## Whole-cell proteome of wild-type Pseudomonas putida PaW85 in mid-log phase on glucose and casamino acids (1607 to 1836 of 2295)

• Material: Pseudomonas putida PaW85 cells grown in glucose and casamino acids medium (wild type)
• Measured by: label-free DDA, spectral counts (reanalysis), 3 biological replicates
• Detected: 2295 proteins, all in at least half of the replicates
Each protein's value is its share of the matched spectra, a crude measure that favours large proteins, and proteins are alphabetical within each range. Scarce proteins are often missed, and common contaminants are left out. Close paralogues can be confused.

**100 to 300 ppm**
Gene,Name
A0A2S3XCA0,Magnesium chelatase
acsA_4,Acetyl-coenzyme A synthetase
AYO28_15905,Amino acid ABC transporter substrate-binding protein
B8W72_11075,DNA-binding response regulator
B8W72_26255,Nucleoside diphosphate kinase regulator
BGP80_01395,Lipopolysaccharide core heptose(I) kinase
BGP84_18825,Acyl-CoA thioesterase
BL240_22820,ATP-binding protein
BL240_27680,Alanine racemase
BL240_28580,"4,5-dioxygenase"
C2H86_28190,Arginine ABC transporter permease protein ArtM
E6B08_07385,Mechanosensitive ion channel
flhA,Flagellar biosynthesis protein FlhA
ftsE,Cell division ATP-binding protein FtsE
GN299_19170,Uncharacterized protein
GN299_32520,DUF2026 domain-containing protein
H0H12_04125,IclR family transcriptional regulator
H0H12_07225,protein-tyrosine-phosphatase
H0H12_09360,Spore coat protein U domain-containing protein
H0H12_23630,Sugar ABC transporter ATPase
H0H12_24460,FecR family protein
H0H12_26465,SDR family NAD(P)-dependent oxidoreductase
HB13667_25090,NAD(FAD)-utilizing dehydrogenase
ID616_15765,Aminopyrimidine aminohydrolase
JEU22_06650,3-hydroxybutyrate dehydrogenase
JEU22_15230,Cytochrome C
JEU22_15590,START domain-containing protein
JEU22_20870,Chemotaxis protein CheA
JEU22_25335,Alpha/beta hydrolase
JEU22_29690,Gamma-carboxygeranoyl-CoA hydratase
JEU22_31580,Neutral zinc metallopeptidase
lpxB,Lipid-A-disaccharide synthase
M8C81_03565,TonB-dependent receptor
M8C81_06790,Cation/acetate symporter ActP
M8C81_11115,NADP-dependent oxidoreductase
M8C81_23395,PIG-L family deacetylase
M8C81_24735,DUF411 domain-containing protein
PPTS312_20360,4-hydroxy-4-methyl-2-oxoglutarate aldolase
PPTS312_28520,MexE family multidrug efflux RND transporter periplasmic adaptor subunit
rfaP,Lipopolysaccharide core heptose(I) kinase
tsaC,Threonylcarbamoyl-AMP synthase
yjjK,YjjK

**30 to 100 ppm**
Gene,Protein name
A3L25_006745,Uncharacterized protein
A3L25_023190,Helix-turn-helix domain-containing protein
A3L25_024600,Glutamate/aspartate import permease protein GltK
A3L25_029525,aldehyde dehydrogenase (NAD(+))
alr,Broad specificity amino-acid racemase
B8W72_02700,Probable 5-dehydro-4-deoxyglucarate dehydratase
B8W72_05645,Hemolysin
BGP80_08245,Heme oxygenase
BGP80_23400,DNA-binding response regulator
BGP82_00160,Histidinol-phosphatase
BGP82_00170,Metal-pseudopaline receptor CntO
BGP82_01250,Cobaltochelatase subunit CobN
BGP82_03295,Uncharacterized protein
BGP82_03460,Cell division protein ZapE
BGP82_03550,GntR family transcriptional regulator
BGP82_04475,Universal stress protein
BGP82_05315,3-oxoacyl-[acyl-carrier-protein] synthase 2
BGP82_07790,C4-dicarboxylate ABC transporter
BGP82_07885,"3-carboxy-cis,cis-muconate cycloisomerase"
BGP82_07895,Beta-ketoadipyl-CoA thiolase
BGP82_08200,Ubiquinol-cytochrome c reductase iron-sulfur subunit
BGP82_08585,Maleylacetoacetate isomerase
BGP82_09440,Glycerol acyltransferase
BGP82_10495,Efflux transporter periplasmic adaptor subunit
BGP82_10535,2-octaprenyl-6-methoxyphenyl hydroxylase
BGP82_11855,Glycosyl transferase
BGP82_15620,SCP-2 family sterol carrier protein
BGP82_17860,Alpha/beta hydrolase
BGP82_19400,AraC family transcriptional regulator
BGP82_20875,UPF0225 protein BGP82_20875
BGP82_21800,Acyl-CoA dehydrogenase
BGP82_22525,Glutathione peroxidase
BGP82_22720,Lipid A deacylase
BGP82_25340,"dTDP-4-dehydrorhamnose 3,5-epimerase"
BGP82_28935,Oxidoreductase
BGP82_29230,GntR family transcriptional regulator
BGP82_29525,ABC transporter substrate-binding protein
BGP82_29865,Glucarate dehydratase
BGP84_09910,ATP-binding protein
BGP84_12300,Transcriptional regulator
BGP84_16820,ATP-dependent Clp protease ATP-binding subunit ClpA
BGP84_19110,"guanosine-3',5'-bis(diphosphate) 3'-diphosphatase"
BGP84_20130,AraC family transcriptional regulator
bioA,Adenosylmethionine-8-amino-7-oxononanoate aminotransferase
bioC,Malonyl-[acyl-carrier protein] O-methyltransferase
BL240_00290,Lipoprotein
BL240_00310,Uncharacterized protein
BL240_10755,Glutathione S-transferase
BL240_12070,Alkylhydroperoxidase
BL240_16860,Alkylhydroperoxidase
BL240_20230,Flagellar basal-body rod protein FlgC
C1S65_00595,Cupin domain-containing protein
C1S65_14580,Aminotransferase
cca,Multifunctional CCA protein
choV,Choline ABC transporter ATP-binding protein
coq7,3-demethoxyubiquinol 3-hydroxylase
dksA1,RNA polymerase-binding transcription factor DksA
DKY63_19575,Thiol:disulfide interchange protein
dusB,tRNA-dihydrouridine synthase B
E0X6G5,CcmI
E6B08_15635,Branched-chain-amino-acid aminotransferase
E6B08_25330,HPr family phosphocarrier protein
E6B08_29905,Biotin carboxylase
EDF85_4007,L-cystine ABC transporter ATP-binding protein /diaminopimelate ABC transporter ATP-binding protein
EFK07_24730,oligopeptidase A
envZ_4,histidine kinase
fabB,3-oxoacyl-[acyl-carrier-protein] synthase 1
fkpB,Peptidyl-prolyl cis-trans isomerase
flgG,Flagellar basal-body rod protein FlgG
ftsQ,Cell division protein FtsQ
fusA_2,Elongation factor G
glgE2,"Alpha-1,4-glucan:maltose-1-phosphate maltosyltransferase"
gltP_2,Probable proton/glutamate-aspartate symporter
GN299_29135,Uncharacterized protein
GN299_32440,Tyrosine-type recombinase/integrase
GN299_32525,Uncharacterized protein
H0H12_00650,FAD-binding oxidoreductase
H0H12_00970,5-formyltetrahydrofolate cyclo-ligase
H0H12_01840,Amino acid permease
H0H12_04020,Carbon starvation protein A
H0H12_04515,Glutathione S-transferase N-terminal domain-containing protein
H0H12_04730,Tetratricopeptide repeat protein
H0H12_05850,LysR family transcriptional regulator
H0H12_06360,Serine/threonine protein kinase
H0H12_07050,Spermidine synthase
H0H12_07755,Nuclease SbcCD subunit C
H0H12_09805,Peptidase C39 family protein
H0H12_13785,ImcF-like family protein
H0H12_16355,Transporter
H0H12_20470,histidine kinase
H0H12_20535,TonB-dependent receptor
H0H12_21970,Response regulator transcription factor
H0H12_22385,Class II glutamine amidotransferase
H0H12_23685,Carbohydrate porin
H0H12_25065,Uncharacterized protein
H0H12_25945,P-type Cu(+) transporter
H0H12_26420,Alanine:cation symporter family protein
H0H12_26965,UPF0229 protein H0H12_26965
H0H12_27770,Phosphatase PAP2 family protein
H0H12_27935,cyclic-guanylate-specific phosphodiesterase
H4C47_15745,Membrane dipeptidase
HB13667_11355,DUF945 domain-containing protein
HB13667_13075,Molybdopterin synthase sulfur carrier subunit
HB13667_17240,Xanthine dehydrogenase
HB13667_21370,Probable sugar-binding periplasmic protein
HX798_10965,Cyclic diguanosine monophosphate-binding protein
HX798_29035,Glutathione S-transferase family protein
ID616_04630,Inositol-1-monophosphatase
ID616_13080,Efflux pump membrane transporter
ID616_23385,Metal-binding protein
ilvA,L-threonine dehydratase
IR015_09890,3-oxoacyl-ACP reductase
IR015_18330,NAD-glutamate dehydrogenase
IR015_25840,YebG family protein
JEU22_05485,LysR family transcriptional regulator
JEU22_06905,NADP-dependent 3-hydroxy acid dehydrogenase YdfG
JEU22_07590,Luciferase-like monooxygenase
JEU22_09585,diguanylate cyclase
JEU22_09790,Transporter substrate-binding domain-containing protein
JEU22_12130,Aminotransferase
JEU22_14920,Histidinol-phosphatase
JEU22_15260,histidine kinase
JEU22_16325,DUF21 domain-containing protein
JEU22_19465,D-lactate dehydrogenase (cytochrome)
JEU22_20610,Thioesterase family protein
JEU22_20615,CHAD domain-containing protein
JEU22_23260,Cell division protein ZapA
JEU22_23635,AraC family transcriptional regulator
JEU22_24160,Carbon-nitrogen hydrolase family protein
JEU22_24535,Virulence factor family protein
JEU22_25070,VOC family protein
JEU22_26270,Carbon-nitrogen hydrolase family protein
JEU22_28590,Glu/Leu/Phe/Val dehydrogenase
JEU22_30155,MOSC domain-containing protein
JEU22_30995,Class I SAM-dependent methyltransferase
JEU22_32685,SDR family oxidoreductase
JEU22_33135,PepSY domain-containing protein
katG,Catalase-peroxidase
KF715C_ch56250,Sulfur carrier protein ThiS
lptC,Lipopolysaccharide export system protein LptC
lspA,Lipoprotein signal peptidase
M8C81_03460,Secretin
M8C81_04785,FadR family transcriptional regulator
M8C81_04810,Sulfurtransferase
M8C81_04865,Nucleoside-specific outer membrane channel protein Tsx
M8C81_05780,Efflux RND transporter periplasmic adaptor subunit
M8C81_12850,SAM-dependent methyltransferase
M8C81_14745,IclR family transcriptional regulator
M8C81_17300,Tryptophan synthase subunit beta
M8C81_20280,TOBE domain-containing protein
M8C81_23855,Threonine/serine dehydratase
mepR,Probable HTH-type transcriptional regulator MepR
mlaA_2,VacJ family lipoprotein
mscL,Large-conductance mechanosensitive channel
mutY,Adenine DNA glycosylase
P00881,4-carboxymuconolactone decarboxylase
P3W50_11760,Type VI secretion system tip protein VgrG
P3W50_12265,DNA 3'-5' helicase
P3W50_24120,LysR family transcriptional regulator
pgeF,Purine nucleoside phosphorylase
potA_5,Spermidine/putrescine import ATP-binding protein PotA
PPTS312_08530,Aminotransferase class I/classII large domain-containing protein
PPTS312_08850,2-amino-4-hydroxy-6-hydroxymethyldihydropteridine diphosphokinase
PPTS312_22580,2-dehydropantoate 2-reductase
PPTS312_34940,ABC transporter substrate-binding protein
PPTS312_36650,MarR family transcriptional regulator
PPTS312_37000,precorrin-2 dehydrogenase
PPTS312_45480,Exodeoxyribonuclease I
PPUN14671_21130,Exodeoxyribonuclease III
PPUN14671_31780,SpoVT-AbrB domain-containing protein
PPUN14671_36100,Cystine transporter subunit
PPUN14671_36720,Amino acid ABC transporter substrate-binding protein
PPUN14671_43010,"Isovaleryl-CoA dehydrogenase, mitochondrial"
prpC,Citrate synthase
putA,Bifunctional protein PutA
Q7X4H4,Transcription-repair coupling protein Mfd
recC,RecBCD enzyme subunit RecC
rlpA,Endolytic peptidoglycan transglycosylase RlpA
rsgA,Small ribosomal subunit biogenesis GTPase RsgA
rsmA,Ribosomal RNA small subunit methyltransferase A
trmA,tRNA/tmRNA (uracil-C(5))-methyltransferase
ttg2E,Anti-sigma factor antagonist
vfr,Cyclic AMP receptor-like protein
WP8W18C01_09880,Outer membrane lipid asymmetry maintenance protein MlaD
WP8W18C01_50790,TonB C-terminal domain-containing protein
ygaV,ArsR family transcriptional regulator
ygfY,FAD assembly factor SdhE
yqiC,Ubiquinone biosynthesis accessory factor UbiK